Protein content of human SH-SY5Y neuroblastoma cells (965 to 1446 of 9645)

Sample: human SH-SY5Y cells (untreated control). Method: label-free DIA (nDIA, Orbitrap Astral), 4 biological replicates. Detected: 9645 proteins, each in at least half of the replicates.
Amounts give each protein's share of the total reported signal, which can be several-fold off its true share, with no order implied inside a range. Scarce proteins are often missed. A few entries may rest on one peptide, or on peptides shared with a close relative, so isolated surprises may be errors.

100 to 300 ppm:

| gene name | protein name |
| --- | --- |
| AAAS | Aladin |
| AARS1 | Alanine--tRNA ligase, cytoplasmic |
| ABRACL | Costars family protein ABRACL |
| ACADM | Medium-chain specific acyl-CoA dehydrogenase, mitochondrial |
| ACIN1 | Apoptotic chromatin condensation inducer in the nucleus |
| ACO2 | Aconitate hydratase, mitochondrial |
| ACOT13 | Acyl-coenzyme A thioesterase 13 |
| ACSL3 | Fatty acid CoA ligase Acsl3 |
| ADAR | Double-stranded RNA-specific adenosine deaminase |
| ADD1 | Alpha-adducin |
| ADK | Adenosine kinase |
| ADPRS | ADP-ribosylhydrolase ARH3 |
| AHCYL1 | S-adenosylhomocysteine hydrolase-like protein 1 |
| AK2 | Adenylate kinase 2, mitochondrial |
| AK3 | GTP:AMP phosphotransferase AK3, mitochondrial |
| AKR1A1 | Aldo-keto reductase family 1 member A1 |
| ALCAM | CD166 antigen |
| ANXA11 | Annexin A11 |
| AP1B1 | AP-1 complex subunit beta-1 |
| AP1M1 | AP-1 complex subunit mu-1 |
| AP2B1 | AP-2 complex subunit beta |
| APEH | Acylamino-acid-releasing enzyme |
| ARFIP1 | Arfaptin-1 |
| ARHGAP1 | Rho GTPase-activating protein 1 |
| ARPC1A | Actin-related protein 2/3 complex subunit 1A |
| ARPC5L | Actin-related protein 2/3 complex subunit 5-like protein |
| ARPP19 | cAMP-regulated phosphoprotein 19 |
| ATOX1 | Copper transport protein ATOX1 |
| ATP1A2 | Sodium/potassium-transporting ATPase subunit alpha-2 |
| ATP1B3 | Sodium/potassium-transporting ATPase subunit beta-3 |
| ATP6V0D1 | V-type proton ATPase subunit d 1 |
| ATP6V1A | V-type proton ATPase catalytic subunit A |
| ATP6V1B2 | V-type proton ATPase subunit B, brain isoform |
| ATXN2L | Ataxin-2-like protein |
| BAX | Apoptosis regulator BAX |
| BAZ1B | Tyrosine-protein kinase BAZ1B |
| BCAT1 | Branched-chain-amino-acid aminotransferase, cytosolic |
| BCCIP | BRCA2 and CDKN1A-interacting protein |
| BOLA2 | BolA-like protein 2 |
| BPNT1 | 3'(2'),5'-bisphosphate nucleotidase 1 |
| BRIX1 | Ribosome biogenesis protein BRX1 homolog |
| BROX | BRO1 domain-containing protein BROX |
| BTF3L4 | Transcription factor BTF3 homolog 4 |
| BYSL | Bystin |
| C12orf57 | Protein C10 |
| CALR | Calreticulin |
| CAPNS1 | Calpain small subunit 1 |
| CAPNS2 | Calpain small subunit 2 |
| CARS1 | Cysteine--tRNA ligase, cytoplasmic |
| CAT | Catalase |
| CBX5 | Chromobox protein homolog 5 |
| CCDC124 | Coiled-coil domain-containing protein 124 |
| CD2BP2 | CD2 antigen cytoplasmic tail-binding protein 2 |
| CDC5L | Cell division cycle 5-like protein |
| CDC73 | Parafibromin |
| CDK2 | Cyclin-dependent kinase 2 |
| CDV3 | Protein CDV3 homolog |
| CEBPZ | CCAAT/enhancer-binding protein zeta |
| CEP170 | Centrosomal protein of 170 kDa |
| CFDP1 | Craniofacial development protein 1 |
| CHAMP1 | Chromosome alignment-maintaining phosphoprotein 1 |
| CHGA | Chromogranin-A |
| CHLSN | Protein cholesin |
| CHTOP | Chromatin target of PRMT1 protein |
| CIAPIN1 | Anamorsin |
| CISD2 | CDGSH iron-sulfur domain-containing protein 2 |
| CKAP5 | Cytoskeleton-associated protein 5 |
| CLPX | ATP-dependent clpX-like chaperone, mitochondrial |
| CMPK1 | UMP-CMP kinase |
| CNOT1 | CCR4-NOT transcription complex subunit 1 |
| CNP | 2',3'-cyclic-nucleotide 3'-phosphodiesterase |
| CNPY2 | Protein canopy homolog 2 |
| COLGALT1 | Procollagen galactosyltransferase 1 |
| COPB1 | Coatomer subunit beta |
| COPG1 | Coatomer subunit gamma-1 |
| COPG2 | Coatomer subunit gamma-2 |
| COPS2 | COP9 signalosome complex subunit 2 |
| COPS4 | COP9 signalosome complex subunit 4 |
| COPS6 | COP9 signalosome complex subunit 6 |
| CORO1C | Coronin-1C |
| COX6A1 | Cytochrome c oxidase subunit 6A1, mitochondrial |
| COX6C | Cytochrome c oxidase subunit 6C |
| CPNE3 | Copine-3 |
| CPSF3 | Cleavage and polyadenylation specificity factor subunit 3 |
| CRK | Adapter molecule crk |
| CRKL | Crk-like protein |
| CRYZ | Quinone oxidoreductase |
| CSNK2B | Casein kinase II subunit beta |
| CSTF2 | Cleavage stimulation factor subunit 2 |
| CTBP1 | C-terminal-binding protein 1 |
| CTNNB1 | Catenin beta-1 |
| CTNNBL1 | Beta-catenin-like protein 1 |
| CTNND1 | Catenin delta-1 |
| CTPS2 | CTP synthase 2 |
| CTSA | Lysosomal protective protein |
| CTSC | Dipeptidyl peptidase 1 |
| CUL4A | Cullin-4A |
| CYB5A | Cytochrome b5 |
| CYB5B | Cytochrome b5 type B |
| CYC1 | Cytochrome c1, heme protein, mitochondrial |
| CYFIP1 | Cytoplasmic FMR1-interacting protein 1 |
| CYFIP2 | Cytoplasmic FMR1-interacting protein 2 |
| CYRIB | CYFIP-related Rac1 interactor B |
| DAP3 | Small ribosomal subunit protein mS29 |
| DARS2 | Aspartate--tRNA ligase, mitochondrial |
| DCTN1 | Dynactin subunit 1 |
| DCTPP1 | dCTP pyrophosphatase 1 |
| DDX18 | ATP-dependent RNA helicase DDX18 |
| DDX19A | ATP-dependent RNA helicase DDX19A |
| DDX23 | Probable ATP-dependent RNA helicase DDX23 |
| DDX27 | Probable ATP-dependent RNA helicase DDX27 |
| DDX46 | Probable ATP-dependent RNA helicase DDX46 |
| DECR1 | 2,4-dienoyl-CoA reductase [(3E)-enoyl-CoA-producing], mitochondrial |
| DEF6 | Differentially expressed in FDCP 6 homolog |
| DERL1 | Derlin-1 |
| DHCR24 | Delta(24)-sterol reductase |
| DHCR7 | 7-dehydrocholesterol reductase |
| DHRS7 | Dehydrogenase/reductase SDR family member 7 |
| DKC1 | H/ACA ribonucleoprotein complex subunit DKC1 |
| DLAT | Dihydrolipoyllysine-residue acetyltransferase component of pyruvate dehydrogenase complex, mitochondrial |
| DLST | Dihydrolipoyllysine-residue succinyltransferase component of 2-oxoglutarate dehydrogenase complex, mitochondrial |
| DNAJB1 | DnaJ homolog subfamily B member 1 |
| DNAJB11 | DnaJ homolog subfamily B member 11 |
| DNAJC8 | DnaJ homolog subfamily C member 8 |
| DNM2 | Dynamin-2 |
| DNM3 | Dynamin-3 |
| DNMT1 | DNA (cytosine-5)-methyltransferase 1 |
| DNPH1 | 5-hydroxymethyl-dUMP N-hydrolase |
| DPP3 | Dipeptidyl peptidase 3 |
| DPY30 | Protein dpy-30 homolog |
| DPYSL5 | Dihydropyrimidinase-related protein 5 |
| DRG1 | Developmentally-regulated GTP-binding protein 1 |
| DYNC1LI1 | Cytoplasmic dynein 1 light intermediate chain 1 |
| DYNLL1 | Dynein light chain 1, cytoplasmic |
| ECH1 | Delta(3,5)-Delta(2,4)-dienoyl-CoA isomerase, mitochondrial |
| EDF1 | Endothelial differentiation-related factor 1 |
| EFHD2 | EF-hand domain-containing protein D2 |
| EHD2 | EH domain-containing protein 2 |
| EHD3 | EH domain-containing protein 3 |
| EHD4 | EH domain-containing protein 4 |
| EIF1B | Eukaryotic translation initiation factor 1b |
| EIF2A | Eukaryotic translation initiation factor 2A |
| EIF2B1 | Translation initiation factor eIF2B subunit alpha |
| EIF2S2 | Eukaryotic translation initiation factor 2 subunit 2 |
| EIF3K | Eukaryotic translation initiation factor 3 subunit K |
| EIF3L | Eukaryotic translation initiation factor 3 subunit L |
| EIF4G2 | Eukaryotic translation initiation factor 4 gamma 2 |
| EIF4G3 | Eukaryotic translation initiation factor 4 gamma 3 |
| ELAC2 | Zinc phosphodiesterase ELAC protein 2 |
| ENAH | Protein enabled homolog |
| ENO2 | Gamma-enolase |
| ENY2 | Transcription and mRNA export factor ENY2 |
| ERP44 | Endoplasmic reticulum resident protein 44 |
| ETFA | Electron transfer flavoprotein subunit alpha, mitochondrial |
| ETFB | Electron transfer flavoprotein subunit beta |
| EXOSC4 | Exosome complex component RRP41 |
| FAM3C | Protein FAM3C |
| FAM98A | Protein FAM98A |
| FAM98B | Protein FAM98B |
| FERMT2 | Fermitin family homolog 2 |
| FIP1L1 | Pre-mRNA 3'-end-processing factor FIP1 |
| FIS1 | Mitochondrial fission 1 protein |
| FKBP10 | Peptidyl-prolyl cis-trans isomerase FKBP10 |
| FLNC | Filamin-C |
| FLOT2 | Flotillin-2 |
| FXR1 | RNA-binding protein FXR1 |
| GAR1 | H/ACA ribonucleoprotein complex subunit 1 |
| GCN1 | Stalled ribosome sensor GCN1 |
| GCNT1 | Beta-1,3-galactosyl-O-glycosyl-glycoprotein beta-1,6-N-acetylglucosaminyltransferase |
| GFM1 | Elongation factor G, mitochondrial |
| GGCT | Gamma-glutamylcyclotransferase |
| GGH | Gamma-glutamyl hydrolase |
| GLS | Glutaminase kidney isoform, mitochondrial |
| GMPPB | Mannose-1-phosphate guanylyltransferase catalytic subunit beta |
| GNAI2 | Guanine nucleotide-binding protein G(i) subunit alpha-2 |
| GNAI3 | Guanine nucleotide-binding protein G(i) subunit alpha-3 |
| GNL3 | Guanine nucleotide-binding protein-like 3 |
| GNPNAT1 | Glucosamine 6-phosphate N-acetyltransferase |
| GPAT3 | Glycerol-3-phosphate acyltransferase 3 |
| GPS1 | COP9 signalosome complex subunit 1 |
| GPX1 | Glutathione peroxidase 1 |
| GRHPR | Glyoxylate reductase/hydroxypyruvate reductase |
| GRPEL1 | GrpE protein homolog 1, mitochondrial |
| GSR | Glutathione reductase, mitochondrial |
| GSTM3 | Glutathione S-transferase Mu 3 |
| GSTM5 | Glutathione S-transferase Mu 5 |
| GTPBP4 | GTP-binding protein 4 |
| HCFC1 | Host cell factor 1 |
| HCK | Tyrosine-protein kinase HCK |
| HDLBP | Vigilin |
| HEATR1 | HEAT repeat-containing protein 1 |
| HIBADH | 3-hydroxyisobutyrate dehydrogenase, mitochondrial |
| HIBCH | 3-hydroxyisobutyryl-CoA hydrolase, mitochondrial |
| HM13 | Signal peptide peptidase |
| HSD17B12 | Very-long-chain 3-oxoacyl-CoA reductase |
| HSPA4L | Heat shock 70 kDa protein 4L |
| HSPBP1 | Hsp70-binding protein 1 |
| IARS2 | Isoleucine--tRNA ligase, mitochondrial |
| IDE | Insulin-degrading enzyme |
| IMP3 | U3 small nucleolar ribonucleoprotein protein IMP3 |
| IMPA1 | Inositol monophosphatase 1 |
| IPO4 | Importin-4 |
| ISYNA1 | Inositol-3-phosphate synthase 1 |
| ITPA | Inosine triphosphate pyrophosphatase |
| KIF2A | Kinesin-like protein KIF2A |
| KLC2 | Kinesin light chain 2 |
| KPNA3 | Importin subunit alpha-4 |
| KRR1 | KRR1 small subunit processome component homolog |
| KTN1 | Kinectin |
| LAMP2 | Lysosome-associated membrane glycoprotein 2 |
| LAMTOR3 | Ragulator complex protein LAMTOR3 |
| LAMTOR5 | Ragulator complex protein LAMTOR5 |
| LARP1 | La-related protein 1 |
| LBR | Delta(14)-sterol reductase LBR |
| LCP1 | Plastin-2 |
| LETM1 | Mitochondrial proton/calcium exchanger protein |
| LIMA1 | LIM domain and actin-binding protein 1 |
| LMAN1 | Protein ERGIC-53 |
| LRRC40 | Leucine-rich repeat-containing protein 40 |
| LSM1 | U6 snRNA-associated Sm-like protein LSm1 |
| LSM4 | U6 snRNA-associated Sm-like protein LSm4 |
| LSM6 | U6 snRNA-associated Sm-like protein LSm6 |
| LSM8 | U6 snRNA-associated Sm-like protein LSm8 |
| LUC7L3 | Luc7-like protein 3 |
| LYPLA1 | Acyl-protein thioesterase 1 |
| MAD2L1 | Mitotic spindle assembly checkpoint protein MAD2A |
| MAP1B | Microtubule-associated protein 1B |
| MAP4K4 | Mitogen-activated protein kinase kinase kinase kinase 4 |
| MAPK1 | Mitogen-activated protein kinase 1 |
| MARCKSL1 | MARCKS-related protein |
| MBOAT7 | Membrane-bound acylglycerophosphatidylinositol O-acyltransferase MBOAT7 |
| MCTS1 | Malignant T-cell-amplified sequence 1 |
| MGST3 | Glutathione S-transferase 3, mitochondrial |
| MINPP1 | Multiple inositol polyphosphate phosphatase 1 |
| MKKS | Alternative protein MKKS |
| MLEC | Malectin |
| MOB1B | MOB kinase activator 1B |
| MOGS | Mannosyl-oligosaccharide glucosidase |
| MRE11 | Double-strand break repair protein MRE11 |
| MRPL11 | Large ribosomal subunit protein uL11m |
| MRPL17 | Large ribosomal subunit protein bL17m |
| MRPL19 | Large ribosomal subunit protein bL19m |
| MRPL39 | Large ribosomal subunit protein mL39 |
| MRPL54 | Large ribosomal subunit protein mL54 |
| MRPL57 | Large ribosomal subunit protein mL63 |
| MRPS7 | Small ribosomal subunit protein uS7m |
| MTA2 | Metastasis-associated protein MTA2 |
| MTAP | S-methyl-5'-thioadenosine phosphorylase |
| MTDH | Protein LYRIC |
| MTHFD2 | Bifunctional methylenetetrahydrofolate dehydrogenase/cyclohydrolase, mitochondrial |
| MTPN | Myotrophin |
| MTREX | Exosome RNA helicase MTR4 |
| MYADM | Myeloid-associated differentiation marker |
| MYEF2 | Myelin expression factor 2 |
| MYG1 | MYG1 exonuclease |
| N4BP1 | NEDD4-binding protein 1 |
| NAA15 | N-alpha-acetyltransferase 15, NatA auxiliary subunit |
| NAA50 | N-alpha-acetyltransferase 50 |
| NANS | N-acetylneuraminate-9-phosphate synthase |
| NAPA | Alpha-soluble NSF attachment protein |
| NAXE | NAD(P)H-hydrate epimerase |
| NCAPG | Condensin complex subunit 3 |
| NCKAP1 | Nck-associated protein 1 |
| NCSTN | Nicastrin |
| NDRG3 | Protein NDRG3 |
| NDUFA10 | NADH dehydrogenase [ubiquinone] 1 alpha subcomplex subunit 10, mitochondrial |
| NDUFA13 | NADH dehydrogenase [ubiquinone] 1 alpha subcomplex subunit 13 |
| NDUFA4 | Cytochrome c oxidase subunit NDUFA4 |
| NDUFB10 | NADH dehydrogenase [ubiquinone] 1 beta subcomplex subunit 10 |
| NDUFB3 | NADH dehydrogenase [ubiquinone] 1 beta subcomplex subunit 3 |
| NDUFB9 | NADH dehydrogenase [ubiquinone] 1 beta subcomplex subunit 9 |
| NDUFS1 | NADH-ubiquinone oxidoreductase 75 kDa subunit, mitochondrial |
| NDUFS4 | NADH dehydrogenase [ubiquinone] iron-sulfur protein 4, mitochondrial |
| NDUFS5 | NADH dehydrogenase [ubiquinone] iron-sulfur protein 5 |
| NDUFV2 | NADH dehydrogenase [ubiquinone] flavoprotein 2, mitochondrial |
| NELFB | Negative elongation factor B |
| NENF | Neudesin |
| NES | Nestin |
| NFS1 | Cysteine desulfurase |
| NHERF1 | Na(+)/H(+) exchange regulatory cofactor NHE-RF1 |
| NIPSNAP2 | Protein NipSnap homolog 2 |
| NIPSNAP3A | Protein NipSnap homolog 3A |
| NNT | NAD(P) transhydrogenase, mitochondrial |
| NOB1 | RNA-binding protein NOB1 |
| NPLOC4 | Nuclear protein localization protein 4 homolog |
| NPM3 | Nucleoplasmin-3 |
| NSF | Vesicle-fusing ATPase |
| NSFL1C | NSFL1 cofactor p47 |
| NSUN2 | RNA cytosine C(5)-methyltransferase NSUN2 |
| NUDCD2 | NudC domain-containing protein 2 |
| NUP153 | Nuclear pore complex protein Nup153 |
| NUP214 | Nuclear pore complex protein Nup214 |
| NUP50 | Nuclear pore complex protein Nup50 |
| OAT | Ornithine aminotransferase, mitochondrial |
| PAIP1 | Polyadenylate-binding protein-interacting protein 1 |
| PAK1 | Serine/threonine-protein kinase PAK 1 |
| PAPSS1 | Bifunctional 3'-phosphoadenosine 5'-phosphosulfate synthase 1 |
| PBDC1 | Protein PBDC1 |
| PDCD4 | Programmed cell death protein 4 |
| PDE12 | 2',5'-phosphodiesterase 12 |
| PDHB | Pyruvate dehydrogenase E1 component subunit beta, mitochondrial |
| PES1 | Pescadillo homolog |
| PFKL | ATP-dependent 6-phosphofructokinase, liver type |
| PFKP | ATP-dependent 6-phosphofructokinase, platelet type |
| PGAM5 | Serine/threonine-protein phosphatase PGAM5, mitochondrial |
| PGM1 | Phosphoglucomutase-1 |
| PGRMC1 | Membrane-associated progesterone receptor component 1 |
| PGRMC2 | Membrane-associated progesterone receptor component 2 |
| PHF5A | PHD finger-like domain-containing protein 5A |
| PHOX2A | Paired mesoderm homeobox protein 2A |
| PI4KA | Phosphatidylinositol 4-kinase alpha |
| PIK3CG | Phosphatidylinositol 4,5-bisphosphate 3-kinase catalytic subunit gamma isoform |
| PIN1 | Peptidyl-prolyl cis-trans isomerase NIMA-interacting 1 |
| PLEC | Plectin |
| PLIN3 | Perilipin-3 |
| PLOD3 | Multifunctional procollagen lysine hydroxylase and glycosyltransferase LH3 |
| PMM2 | Phosphomannomutase 2 |
| PMPCB | Mitochondrial-processing peptidase subunit beta |
| PNPT1 | Polyribonucleotide nucleotidyltransferase 1, mitochondrial |
| POLR1C | DNA-directed RNA polymerases I and III subunit RPAC1 |
| POLR2B | DNA-directed RNA polymerase II subunit RPB2 |
| POLR2H | DNA-directed RNA polymerases I, II, and III subunit RPABC3 |
| POR | NADPH--cytochrome P450 reductase |
| PPA2 | Inorganic pyrophosphatase 2, mitochondrial |
| PPIE | Peptidyl-prolyl cis-trans isomerase E |
| PPIL1 | Peptidyl-prolyl cis-trans isomerase-like 1 |
| PPIL3 | Peptidyl-prolyl cis-trans isomerase-like 3 |
| PPP1R7 | Protein phosphatase 1 regulatory subunit 7 |
| PPP2R5C | Serine/threonine-protein phosphatase 2A 56 kDa regulatory subunit gamma isoform |
| PPP3CA | Protein phosphatase 3 catalytic subunit alpha |
| PPP3R1 | Calcineurin subunit B type 1 |
| PPP5C | Serine/threonine-protein phosphatase 5 |
| PQBP1 | Polyglutamine-binding protein 1 |
| PRPF31 | U4/U6 small nuclear ribonucleoprotein Prp31 |
| PRPF40A | Pre-mRNA-processing factor 40 homolog A |
| PRRC2C | Protein PRRC2C |
| PRXL2A | Peroxiredoxin-like 2A |
| PSMD5 | 26S proteasome non-ATPase regulatory subunit 5 |
| PSMD6 | 26S proteasome non-ATPase regulatory subunit 6 |
| PSMF1 | Proteasome inhibitor PI31 subunit |
| PSPC1 | Paraspeckle component 1 |
| PTDSS1 | Phosphatidylserine synthase 1 |
| PTGES2 | Prostaglandin E synthase 2 |
| PTRH2 | Peptidyl-tRNA hydrolase 2, mitochondrial |
| PYCR1 | Pyrroline-5-carboxylate reductase 1, mitochondrial |
| QDPR | Dihydropteridine reductase |
| QPRT | Nicotinate-nucleotide pyrophosphorylase [carboxylating] |
| RAB10 | Ras-related protein Rab-10 |
| RAB14 | Ras-related protein Rab-14 |
| RAB1A | Ras-related protein Rab-1A |
| RAB6A | Ras-related protein Rab-6A |
| RAD50 | DNA repair protein RAD50 |
| RANBP3 | Ran-binding protein 3 |
| RANGAP1 | Ran GTPase-activating protein 1 |
| RBM25 | RNA-binding protein 25 |
| RBM39 | RNA-binding protein 39 |
| RBM42 | RNA-binding protein 42 |
| RBM4B | RNA-binding protein 4B |
| RCN1 | Reticulocalbin-1 |
| RCN2 | Reticulocalbin-2 |
| RECQL | ATP-dependent DNA helicase Q1 |
| RFC2 | Replication factor C subunit 2 |
| RFC3 | Replication factor C subunit 3 |
| RFC5 | Replication factor C subunit 5 |
| RGPD8 | RANBP2-like and GRIP domain-containing protein 8 |
| RNMT | mRNA cap guanine-N(7) methyltransferase |
| RNPS1 | RNA-binding protein with serine-rich domain 1 |
| RPRD1B | Regulation of nuclear pre-mRNA domain-containing protein 1B |
| RRP12 | RRP12-like protein |
| RRS1 | Ribosome biogenesis regulatory protein homolog |
| RSU1 | Ras suppressor protein 1 |
| RTF1 | RNA polymerase-associated protein RTF1 homolog |
| RTN3 | Reticulon-3 |
| SAE1 | SUMO-activating enzyme subunit 1 |
| SAFB | Scaffold attachment factor B1 |
| SAMM50 | Sorting and assembly machinery component 50 homolog |
| SART3 | Spliceosome associated factor 3, U4/U6 recycling protein |
| SBDS | Ribosome maturation protein SBDS |
| SCCPDH | Saccharopine dehydrogenase-like oxidoreductase |
| SDHA | Succinate dehydrogenase [ubiquinone] flavoprotein subunit, mitochondrial |
| SEC24C | Protein transport protein Sec24C |
| SEC61G | Protein transport protein Sec61 subunit gamma |
| SERPINB6 | Serpin B6 |
| SF1 | Splicing factor 1 |
| SF3A2 | Splicing factor 3A subunit 2 |
| SF3B4 | Splicing factor 3B subunit 4 |
| SGTA | Small glutamine-rich tetratricopeptide repeat-containing protein alpha |
| SH3BGRL | Adapter SH3BGRL |
| SKP1 | S-phase kinase-associated protein 1 |
| SLC35B2 | Adenosine 3'-phospho 5'-phosphosulfate transporter 1 |
| SLC35E3 | Solute carrier family 35 member E3 |
| SLC3A2 | Amino acid transporter heavy chain SLC3A2 |
| SLTM | SAFB-like transcription modulator |
| SMARCB1 | SWI/SNF-related matrix-associated actin-dependent regulator of chromatin subfamily B member 1 |
| SMC1A | Structural maintenance of chromosomes protein 1A |
| SMC3 | Structural maintenance of chromosomes protein 3 |
| SMCHD1 | Structural maintenance of chromosomes flexible hinge domain-containing protein 1 |
| SMU1 | WD40 repeat-containing protein SMU1 |
| SNRNP40 | U5 small nuclear ribonucleoprotein 40 kDa protein |
| SNRPE | Small nuclear ribonucleoprotein E |
| SNX1 | Sorting nexin-1 |
| SNX3 | Sorting nexin-3 |
| SON | Protein SON |
| SPCS1 | Signal peptidase complex subunit 1 |
| SRP54 | Signal recognition particle subunit SRP54 |
| SRP68 | Signal recognition particle subunit SRP68 |
| SRP72 | Signal recognition particle subunit SRP72 |
| SRRM1 | Serine/arginine repetitive matrix protein 1 |
| SRSF11 | Serine/arginine-rich splicing factor 11 |
| SSR1 | Translocon-associated protein subunit alpha |
| SSR4 | Translocon-associated protein subunit delta |
| STAU1 | Double-stranded RNA-binding protein Staufen homolog 1 |
| STK24 | Serine/threonine-protein kinase 24 |
| STRAP | Serine-threonine kinase receptor-associated protein |
| STT3A | Dolichyl-diphosphooligosaccharide--protein glycosyltransferase subunit STT3A |
| SUMF2 | Inactive C-alpha-formylglycine-generating enzyme 2 |
| SURF4 | Surfeit locus protein 4 |
| SYNGR2 | Synaptogyrin-2 |
| SYPL1 | Synaptophysin-like protein 1 |
| TARS1 | Threonine--tRNA ligase 1, cytoplasmic |
| TARS3 | Threonine--tRNA ligase 2, cytoplasmic |
| TBCB | Tubulin-folding cofactor B |
| TBCE | Tubulin-specific chaperone E |
| TBL3 | Transducin beta-like protein 3 |
| TECR | Very-long-chain enoyl-CoA reductase |
| TES | Testin |
| TIA1 | Cytotoxic granule associated RNA binding protein TIA1 |
| TIMM44 | Mitochondrial import inner membrane translocase subunit TIM44 |
| TIMM50 | Mitochondrial import inner membrane translocase subunit TIM50 |
| TMA7B | Translation machinery-associated protein 7B |
| TMCO1 | Calcium load-activated calcium channel |
| TMED10 | Transmembrane emp24 domain-containing protein 10 |
| TMED2 | Transmembrane emp24 domain-containing protein 2 |
| TMED9 | Transmembrane emp24 domain-containing protein 9 |
| TMEM33 | Transmembrane protein 33 |
| TMX2 | Thioredoxin-related transmembrane protein 2 |
| TNPO2 | Transportin-2 |
| TOMM22 | Mitochondrial import receptor subunit TOM22 homolog |
| TOMM40 | Mitochondrial import receptor subunit TOM40 homolog |
| TOMM70 | Mitochondrial import receptor subunit TOM70 |
| TOR1AIP1 | Torsin-1A-interacting protein 1 |
| TP53I3 | Quinone oxidoreductase PIG3 |
| TPP2 | Tripeptidyl-peptidase 2 |
| TPR | Nucleoprotein TPR |
| TRA2A | Transformer-2 protein homolog alpha |
| TRIM25 | E3 ubiquitin/ISG15 ligase TRIM25 |
| TRIP13 | Pachytene checkpoint protein 2 homolog |
| TRMT10C | tRNA methyltransferase 10 homolog C |
| TSNAX | Translin-associated protein X |
| TSPAN13 | Tetraspanin-13 |
| TSR1 | Pre-rRNA-processing protein TSR1 homolog |
| TTC1 | Tetratricopeptide repeat protein 1 |
| TTLL12 | Tubulin--tyrosine ligase-like protein 12 |
| TUBB2B | Tubulin beta-2B chain |
| TUBG1 | Tubulin gamma-1 chain |
| TWF2 | Twinfilin-2 |
| UBA3 | NEDD8-activating enzyme E1 catalytic subunit |
| UBE2D2 | Ubiquitin-conjugating enzyme E2 D2 |
| UBE2T | Ubiquitin-conjugating enzyme E2 T |
| UBE2V2 | Ubiquitin-conjugating enzyme E2 variant 2 |
| UBQLN1 | Ubiquilin-1 |
| UBTF | Nucleolar transcription factor 1 |
| UCHL5 | Ubiquitin carboxyl-terminal hydrolase isozyme L5 |
| UFD1 | Ubiquitin recognition factor in ER-associated degradation protein 1 |
| UPF1 | Regulator of nonsense transcripts 1 |
| UQCRB | Cytochrome b-c1 complex subunit 7 |
| UQCRQ | Cytochrome b-c1 complex subunit 8 |
| USO1 | General vesicular transport factor p115 |
| USP10 | Ubiquitin carboxyl-terminal hydrolase 10 |
| USP7 | Ubiquitin carboxyl-terminal hydrolase 7 |
| VAPA | Vesicle-associated membrane protein-associated protein A |
| VBP1 | Prefoldin subunit 3 |
| VKORC1L1 | Vitamin K epoxide reductase complex subunit 1-like protein 1 |
| WBP11 | WW domain-binding protein 11 |
| WDR77 | Methylosome protein WDR77 |
| XPNPEP1 | Xaa-Pro aminopeptidase 1 |
| XRCC1 | DNA repair protein XRCC1 |
| YES1 | Tyrosine-protein kinase Yes |
| YKT6 | Synaptobrevin homolog YKT6 |
| YTHDF2 | YTH domain-containing family protein 2 |
| YTHDF3 | YTH domain-containing family protein 3 |
| ZC3H11A | Zinc finger CCCH domain-containing protein 11A |